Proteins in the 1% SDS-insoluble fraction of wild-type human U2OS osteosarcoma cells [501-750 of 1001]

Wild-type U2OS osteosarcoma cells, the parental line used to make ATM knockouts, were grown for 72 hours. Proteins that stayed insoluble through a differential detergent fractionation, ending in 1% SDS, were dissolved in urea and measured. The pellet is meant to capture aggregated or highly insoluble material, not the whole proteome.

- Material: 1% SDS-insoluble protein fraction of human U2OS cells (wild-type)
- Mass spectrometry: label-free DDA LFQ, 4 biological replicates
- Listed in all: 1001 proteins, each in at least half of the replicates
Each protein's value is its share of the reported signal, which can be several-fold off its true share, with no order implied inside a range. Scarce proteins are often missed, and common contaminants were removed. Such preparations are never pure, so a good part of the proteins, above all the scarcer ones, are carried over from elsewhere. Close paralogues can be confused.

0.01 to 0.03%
- ABCD3, ATP-binding cassette sub-family D member 3 — known location: peroxisome
- ABCF3, ATP-binding cassette sub-family F member 3
- ACACA, Acetyl-CoA carboxylase 1 — known location: cytoplasm and cytosol
- ACOT9, Acyl-coenzyme A thioesterase 9, mitochondrial — known location: mitochondrion
- ACTN1, Alpha-actinin-1 — known location: cytoplasm and cytoskeleton
- AHSA1, Activator of 90 kDa heat shock protein ATPase homolog 1 — known location: cytoplasm and cytosol
- AIMP2, Aminoacyl tRNA synthase complex-interacting multifunctional protein 2 — known location: cytoplasm and cytosol
- AK4, Adenylate kinase 4, mitochondrial — known location: mitochondrion
- ALDH6A1, Methylmalonate-semialdehyde/malonate-semialdehyde dehydrogenase [acylating], mitochondrial — known location: mitochondrion
- ALMS1, Centrosome-associated protein ALMS1 — known location: cytoplasm and cytoskeleton
- ANLN, Anillin — known location: nucleus and cytoplasm
- ANXA5, Annexin A5
- ANXA6, Annexin A6 — known location: cytoplasm and melanosome
- ANXA7, Annexin A7
- APRT, Adenine phosphoribosyltransferase — known location: cytoplasm
- ARFGAP3, ADP-ribosylation factor GTPase-activating protein 3 — known location: cytoplasm and Golgi
- ASNS, Asparagine synthetase [glutamine-hydrolyzing]
- ATAD3A, ATPase family AAA domain-containing protein 3A — known location: mitochondrion
- ATIC, Bifunctional purine biosynthesis protein ATIC — known location: cytoplasm and cytosol
- ATP5PO, ATP synthase peripheral stalk subunit OSCP, mitochondrial — known location: mitochondrion
- AURKA, Aurora kinase A — known location: cytoplasm and cytoskeleton
- BZW1, eIF5-mimic protein 2
- CAMK2G, Calcium/calmodulin-dependent protein kinase type II subunit gamma — known location: sarcoplasmic reticulum membrane
- CANX, Calnexin — known location: endoplasmic reticulum and mitochondrion
- CAPZB, F-actin-capping protein subunit beta — known location: cytoplasm and cytoskeleton
- CBX3, Chromobox protein homolog 3 — known location: nucleus
- CBX5, Chromobox protein homolog 5 — known location: nucleus and chromosome
- CCDC77, Coiled-coil domain-containing protein 77
- CCP110, Centriolar coiled-coil protein of 110 kDa — known location: cytoplasm and cytoskeleton
- CDC42, Cell division control protein 42 homolog — known location: cell membrane and cytoplasm
- CELF1, CUGBP Elav-like family member 1 — known location: nucleus and cytoplasm
- CEP55, Centrosomal protein of 55 kDa — known location: cytoplasm and cytoskeleton
- CEP57, Centrosomal protein of 57 kDa — known location: nucleus and cytoplasm
- CEP68, Centrosomal protein of 68 kDa — known location: cytoplasm and cytoskeleton
- CEP95, Centrosomal protein of 95 kDa — known location: cytoplasm and cytoskeleton
- CEP97, Centrosomal protein of 97 kDa — known location: cytoplasm and cytoskeleton
- CHORDC1, Cysteine and histidine-rich domain-containing protein 1
- CHTOP, Chromatin target of PRMT1 protein — known location: nucleus and nucleolus
- CKAP4, Cytoskeleton-associated protein 4 — known location: endoplasmic reticulum and cell membrane
- CLASP1, CLIP-associating protein 1 — known location: cytoplasm and cytoskeleton
- CNN2, Calponin-2
- COIL, Coilin — known location: nucleus and cajal body
- COL16A1, Collagen alpha-1(XVI) chain — known location: secreted and extracellular space
- COMT, Catechol O-methyltransferase — known location: cytoplasm and cell membrane
- COPB1, Coatomer subunit beta — known location: cytoplasm and Golgi
- COPB2, Coatomer subunit beta' — known location: cytoplasm and cytosol
- CORO1C, Coronin-1C — known location: cell membrane and cell projection
- CPNE3, Copine-3 — known location: nucleus and cytoplasm
- CSNK1D, Casein kinase I isoform delta — known location: cytoplasm and nucleus
- CT45A3/CT45A1/CT45A2/…, Cancer/testis antigen family 45 member A3 — known location: nucleus
- CTSD, Cathepsin D — known location: lysosome and melanosome
- CYB5R3, NADH-cytochrome b5 reductase 3 — known location: endoplasmic reticulum and mitochondrion
- CYFIP1, Cytoplasmic FMR1-interacting protein 1 — known location: cytoplasm and perinuclear region
- DAP3, Small ribosomal subunit protein mS29 — known location: mitochondrion
- DARS2, Aspartate--tRNA ligase, mitochondrial — known location: mitochondrion
- DDX19A, ATP-dependent RNA helicase DDX19A — known location: cytoplasm and nucleus
- DDX39A, ATP-dependent RNA helicase DDX39A — known location: nucleus and cytoplasm
- DDX47, Probable ATP-dependent RNA helicase DDX47 — known location: nucleus and nucleolus
- DDX50, ATP-dependent RNA helicase DDX50 — known location: nucleus and nucleolus
- DDX6, Probable ATP-dependent RNA helicase DDX6 — known location: cytoplasm and p-body
- DECR1, 2,4-dienoyl-CoA reductase [(3E)-enoyl-CoA-producing], mitochondrial — known location: mitochondrion
- DHX30, ATP-dependent RNA helicase DHX30 — known location: cytoplasm and mitochondrion
- DIAPH1, Protein diaphanous homolog 1 — known location: cell membrane and cell projection
- DNM2, Dynamin-2 — known location: cytoplasm and cytoskeleton
- DPYSL3, Dihydropyrimidinase-related protein 3 — known location: cytoplasm and cell projection
- DRG1, Developmentally-regulated GTP-binding protein 1 — known location: nucleus and cytoplasm
- DSTN, Destrin
- DYNC1LI1, Cytoplasmic dynein 1 light intermediate chain 1 — known location: cytoplasm and chromosome
- ECHS1, Enoyl-CoA hydratase, mitochondrial — known location: mitochondrion
- EEF1A2, Elongation factor 1-alpha 2 — known location: endoplasmic reticulum
- EEF1D, Elongation factor 1-delta — known location: nucleus
- EHD4, EH domain-containing protein 4 — known location: early endosome membrane and recycling endosome membrane
- EIF2A, Eukaryotic translation initiation factor 2A
- EIF3C/EIF3CL, Eukaryotic translation initiation factor 3 subunit C — known location: cytoplasm
- EIF3D, Eukaryotic translation initiation factor 3 subunit D — known location: cytoplasm
- EIF3I, Eukaryotic translation initiation factor 3 subunit I — known location: cytoplasm
- EIF4H, Eukaryotic translation initiation factor 4H — known location: cytoplasm and perinuclear region
- EMD, Emerin — known location: nucleus
- FADS2, Acyl-CoA 6-desaturase — known location: endoplasmic reticulum
- FAU, Ubiquitin-like FUBI-ribosomal protein eS30 fusion protein — known location: cytoplasm and nucleus
- FBN1, Fibrillin-1 — known location: secreted and extracellular space
- FDFT1, Squalene synthase — known location: endoplasmic reticulum
- FHL2, Four and a half LIM domains protein 2 — known location: cytoplasm and nucleus
- FTSJ3, pre-rRNA 2'-O-ribose RNA methyltransferase FTSJ3 — known location: nucleus and nucleolus
- GALE, UDP-glucose 4-epimerase
- GALK1, Galactokinase
- GEMIN5, Gem-associated protein 5 — known location: nucleus and nucleoplasm
- GET3, ATPase GET3 — known location: cytoplasm and endoplasmic reticulum
- GMPS, GMP synthase [glutamine-hydrolyzing] — known location: cytoplasm and cytosol
- GNAS, Guanine nucleotide-binding protein G(s) subunit alpha isoforms XLas — known location: cell membrane and apical cell membrane
- GNB1, Guanine nucleotide-binding protein G(I)/G(S)/G(T) subunit beta-1
- GSDMA, Gasdermin-A — known location: cytoplasm and perinuclear region
- GSDMD, Gasdermin-D — known location: cytoplasm and cytosol
- GSK3B, Glycogen synthase kinase-3 beta — known location: cytoplasm and nucleus
- GSPT1, Eukaryotic peptide chain release factor GTP-binding subunit ERF3A
- GSTK1, Glutathione S-transferase kappa 1 — known location: peroxisome
- HAL, Histidine ammonia-lyase
- HDAC1, Histone deacetylase 1 — known location: nucleus
- HDLBP, Vigilin — known location: cytoplasm and nucleus
- HMGA1, High mobility group protein HMG-I/HMG-Y — known location: nucleus and chromosome
- HMGB2, High mobility group protein B2 — known location: nucleus and chromosome
- HMGCS1, Hydroxymethylglutaryl-CoA synthase, cytoplasmic — known location: cytoplasm
- HNRNPDL, Heterogeneous nuclear ribonucleoprotein D-like — known location: nucleus and cytoplasm
- HSD17B4, Peroxisomal multifunctional enzyme type 2 — known location: peroxisome
- HSP90AB2P, Putative heat shock protein HSP 90-beta 2 — known location: cytoplasm
- HSP90B1, Endoplasmin — known location: endoplasmic reticulum and sarcoplasmic reticulum lumen
- HUWE1, E3 ubiquitin-protein ligase HUWE1 — known location: cytoplasm and nucleus
- IDH2, Isocitrate dehydrogenase [NADP], mitochondrial — known location: mitochondrion
- IDH3B, Isocitrate dehydrogenase [NAD] subunit beta, mitochondrial — known location: mitochondrion
- IL18, Interleukin-18 — known location: cytoplasm and cytosol
- IPO5, Importin-5 — known location: cytoplasm and nucleus
- IPO9, Importin-9 — known location: cytoplasm and nucleus
- IQGAP3, Ras GTPase-activating-like protein IQGAP3
- ITGB5, Integrin beta-5 — known location: cell membrane
- IVD, Isovaleryl-CoA dehydrogenase, mitochondrial — known location: mitochondrion
- KHSRP, Far upstream element-binding protein 2 — known location: nucleus and cytoplasm
- KIAA0753, Protein moonraker — known location: cytoplasm and cytoskeleton
- LAS1L, Ribosomal biogenesis protein LAS1L — known location: nucleus and nucleolus
- LASP1, LIM and SH3 domain protein 1 — known location: cytoplasm and cell cortex
- LONP1, Lon protease homolog, mitochondrial — known location: mitochondrion
- LRRC40, Leucine-rich repeat-containing protein 40
- LRRC59, Leucine-rich repeat-containing protein 59 — known location: microsome membrane and endoplasmic reticulum
- LUC7L, Putative RNA-binding protein Luc7-like 1
- MAGOHB, Protein mago nashi homolog 2 — known location: nucleus
- MAP2K2, Dual specificity mitogen-activated protein kinase kinase 2 — known location: cytoplasm and membrane
- MAPK1, Mitogen-activated protein kinase 1 — known location: cytoplasm and cytoskeleton
- MAPK3, Mitogen-activated protein kinase 3 — known location: cytoplasm and nucleus
- MAPRE1, Microtubule-associated protein RP/EB family member 1 — known location: cytoplasm and cytoskeleton
- MARS1, Methionine--tRNA ligase, cytoplasmic — known location: cytoplasm and cytosol
- MDH2, Malate dehydrogenase, mitochondrial — known location: mitochondrion
- METAP1, Methionine aminopeptidase 1 — known location: cytoplasm
- MKI67, Proliferation marker protein Ki-67 — known location: chromosome and nucleus
- MMTAG2, Multiple myeloma tumor-associated protein 2
- MRPL46, Large ribosomal subunit protein mL46 — known location: mitochondrion
- MYO1B, Unconventional myosin-Ib
- NCAPD2, Condensin complex subunit 1 — known location: nucleus and cytoplasm
- NDUFA10, NADH dehydrogenase [ubiquinone] 1 alpha subcomplex subunit 10, mitochondrial — known location: mitochondrion
- NEK7, Serine/threonine-protein kinase Nek7 — known location: nucleus and cytoplasm
- NIPSNAP1, Protein NipSnap homolog 1 — known location: mitochondrion
- NME2/NME2P1, Nucleoside diphosphate kinase B — known location: cytoplasm and cell projection
- NSUN2, RNA cytosine C(5)-methyltransferase NSUN2 — known location: nucleus and nucleolus
- NTPCR, Cancer-related nucleoside-triphosphatase
- NUMB, Protein numb homolog — known location: cell membrane and endosome membrane
- NUP107, Nuclear pore complex protein Nup107 — known location: nucleus and nuclear pore complex
- NUP93, Nuclear pore complex protein Nup93 — known location: nucleus and nuclear pore complex
- OSBPL10, Oxysterol-binding protein-related protein 10 — known location: cytoplasm and cytoskeleton
- P4HB, Protein disulfide-isomerase — known location: endoplasmic reticulum and melanosome
- PA2G4, Proliferation-associated protein 2G4 — known location: cytoplasm and nucleus
- PAFAH1B3, Platelet-activating factor acetylhydrolase IB subunit alpha1 — known location: cytoplasm
- PBK, Lymphokine-activated killer T-cell-originated protein kinase
- PDIA6, Protein disulfide-isomerase A6 — known location: endoplasmic reticulum and cell membrane
- PDLIM7, PDZ and LIM domain protein 7 — known location: cytoplasm and cytoskeleton
- PFKM, ATP-dependent 6-phosphofructokinase, muscle type — known location: cytoplasm
- PFKP, ATP-dependent 6-phosphofructokinase, platelet type — known location: cytoplasm
- PGAM1, Phosphoglycerate mutase 1
- PGAM5, Serine/threonine-protein phosphatase PGAM5, mitochondrial — known location: mitochondrion
- PLOD1, Procollagen-lysine,2-oxoglutarate 5-dioxygenase 1 — known location: rough endoplasmic reticulum membrane
- PNN, Pinin — known location: nucleus and cell junction
- POC5, Centrosomal protein POC5 — known location: cytoplasm and cytoskeleton
- POLD1, DNA polymerase delta catalytic subunit — known location: nucleus
- POLDIP3, Polymerase delta-interacting protein 3 — known location: nucleus and cytoplasm
- POLR2B, DNA-directed RNA polymerase II subunit RPB2 — known location: nucleus
- PPFIBP1, Liprin-beta-1 — known location: cytoplasm and cell cortex
- PPP1CB, Serine/threonine-protein phosphatase PP1-beta catalytic subunit — known location: cytoplasm and nucleus
- PPP2CA/PPP2CB, Serine/threonine-protein phosphatase 2A catalytic subunit alpha isoform — known location: cytoplasm and nucleus
- PPP4R1, Serine/threonine-protein phosphatase 4 regulatory subunit 1
- PRC1, Protein regulator of cytokinesis 1 — known location: nucleus and cytoplasm
- PRDX3, Thioredoxin-dependent peroxide reductase, mitochondrial — known location: mitochondrion and cytoplasm
- PRDX6, Peroxiredoxin-6 — known location: cytoplasm and lysosome
- PRKCA, Protein kinase C alpha type — known location: cytoplasm and cell membrane
- PRPF8, Pre-mRNA-processing-splicing factor 8 — known location: nucleus
- PSMA1, Proteasome subunit alpha type-1 — known location: cytoplasm and nucleus
- PSMA4, Proteasome subunit alpha type-4 — known location: cytoplasm and nucleus
- PSMA5, Proteasome subunit alpha type-5 — known location: cytoplasm and nucleus
- PSMA7, Proteasome subunit alpha type-7 — known location: cytoplasm and nucleus
- PSMC3, 26S proteasome regulatory subunit 6A — known location: cytoplasm and nucleus
- PTPN2, Tyrosine-protein phosphatase non-receptor type 2 — known location: endoplasmic reticulum and nucleus
- PUF60, Poly(U)-binding-splicing factor PUF60 — known location: nucleus
- RAB10, Ras-related protein Rab-10 — known location: cytoplasmic vesicle membrane and Golgi
- RAB13, Ras-related protein Rab-13 — known location: cell membrane and cytoplasmic vesicle membrane
- RAB5C, Ras-related protein Rab-5C — known location: cell membrane and early endosome membrane
- RAB7A, Ras-related protein Rab-7a — known location: cytoplasmic vesicle and phagosome membrane
- RAD50, DNA repair protein RAD50 — known location: nucleus and chromosome
- RAP1B/RAP1BL, Ras-related protein Rap-1b — known location: cell membrane and cytoplasm
- RBM15, RNA-binding protein 15 — known location: nucleus and nucleoplasm
- RBM8A, RNA-binding protein 8A — known location: nucleus and cytoplasm
- RECQL, ATP-dependent DNA helicase Q1 — known location: nucleus
- RIC8A, Chaperone Ric-8A — known location: cytoplasm and cell cortex
- RNH1, Ribonuclease inhibitor — known location: cytoplasm and nucleus
- RNMT, mRNA cap guanine-N(7) methyltransferase — known location: nucleus
- RPL26, Large ribosomal subunit protein uL24 — known location: cytoplasm
- RPL37A, Large ribosomal subunit protein eL43 — known location: cytoplasm
- RPS10, Small ribosomal subunit protein eS10 — known location: cytoplasm and nucleus
- RPS27L, Ribosomal protein eS27-like
- RPS28, Small ribosomal subunit protein eS28 — known location: cytoplasm and cytosol
- RPS6KA1, Ribosomal protein S6 kinase alpha-1 — known location: nucleus and cytoplasm
- RSL1D1, Ribosomal L1 domain-containing protein 1 — known location: nucleus and nucleolus
- RUVBL2, RuvB-like 2 — known location: nucleus and nucleoplasm
- SAFB, Scaffold attachment factor B1 — known location: nucleus
- SAR1A, Small COPII coat GTPase SAR1A — known location: endoplasmic reticulum and Golgi
- SEC13, Protein SEC13 homolog — known location: cytoplasmic vesicle and copii-coated vesicle membrane
- SEPTIN2, Septin-2 — known location: cytoplasm and cytoskeleton
- SEPTIN7, Septin-7 — known location: cytoplasm and chromosome
- SERPINE1, Plasminogen activator inhibitor 1 — known location: secreted
- SF1, Splicing factor 1 — known location: nucleus
- SF3B3, Splicing factor 3B subunit 3 — known location: nucleus
- SFN, 14-3-3 protein sigma — known location: cytoplasm and nucleus
- SLC25A10, Mitochondrial dicarboxylate carrier — known location: mitochondrion
- SLC25A3, Solute carrier family 25 member 3 — known location: mitochondrion
- SLC25A6, ADP/ATP translocase 3 — known location: mitochondrion and membrane
- SMARCA5, SWI/SNF-related matrix-associated actin-dependent regulator of chromatin subfamily A member 5 — known location: nucleus and chromosome
- SNRNP27, U4/U6.U5 small nuclear ribonucleoprotein 27 kDa protein — known location: nucleus
- SNRPA, U1 small nuclear ribonucleoprotein A — known location: nucleus
- SNRPE, Small nuclear ribonucleoprotein E — known location: cytoplasm and cytosol
- SON, Protein SON — known location: nucleus
- SREK1IP1, Protein SREK1IP1
- SRM, Spermidine synthase
- SRP68, Signal recognition particle subunit SRP68 — known location: cytoplasm and nucleus
- SRSF9, Serine/arginine-rich splicing factor 9 — known location: nucleus
- STAT3, Signal transducer and activator of transcription 3 — known location: cytoplasm and nucleus
- STRAP, Serine-threonine kinase receptor-associated protein — known location: cytoplasm and nucleus
- SUCLA2, Succinate--CoA ligase [ADP-forming] subunit beta, mitochondrial — known location: mitochondrion
- SUCLG2, Succinate--CoA ligase [GDP-forming] subunit beta, mitochondrial — known location: mitochondrion
- SYNCRIP, Heterogeneous nuclear ribonucleoprotein Q — known location: cytoplasm and microsome
- TACO1, Translational activator of cytochrome c oxidase 1 — known location: mitochondrion
- TBRG4, FAST kinase domain-containing protein 4 — known location: mitochondrion
- TKT, Transketolase
- TMPO, Lamina-associated polypeptide 2, isoforms beta/gamma — known location: nucleus and cytoplasm
- TOP2A, DNA topoisomerase 2-alpha — known location: cytoplasm and nucleus
- TRA2A, Transformer-2 protein homolog alpha — known location: nucleus
- TRIM25, E3 ubiquitin/ISG15 ligase TRIM25 — known location: cytoplasm and stress granule
- TRIP13, Pachytene checkpoint protein 2 homolog
- TSFM, Elongation factor Ts, mitochondrial — known location: mitochondrion
- TTLL5, Tubulin polyglutamylase TTLL5 — known location: cell projection and cilium
- TUBA3C/TUBA3D/TUBA3E, Tubulin alpha-3C chain — known location: cytoplasm and cytoskeleton
- TUBA4A, Tubulin alpha-4A chain — known location: cytoplasm and cytoskeleton
- TUBB4A, Tubulin beta-4A chain — known location: cytoplasm and cytoskeleton
- UGP2, UTP--glucose-1-phosphate uridylyltransferase — known location: cytoplasm
- UMPS, Uridine 5'-monophosphate synthase
- UNC13D, Protein unc-13 homolog D — known location: cytoplasm and membrane
- USO1, General vesicular transport factor p115 — known location: cytoplasm and cytosol
- VCL, Vinculin — known location: cell membrane and cell junction
- VPS4A, Vacuolar protein sorting-associated protein 4A — known location: late endosome membrane and midbody
- VTA1, Vacuolar protein sorting-associated protein VTA1 homolog — known location: cytoplasm and endosome membrane
- WDR90, WD repeat-containing protein 90 — known location: cytoplasm and cytoskeleton
- XRN2, 5'-3' exoribonuclease 2 — known location: nucleus and nucleolus
- YARS2, Tyrosine--tRNA ligase, mitochondrial — known location: mitochondrion
- YWHAQ, 14-3-3 protein theta — known location: cytoplasm
- ZRANB2, Zinc finger Ran-binding domain-containing protein 2 — known location: nucleus
- ZYX, Zyxin — known location: cytoplasm and cytoskeleton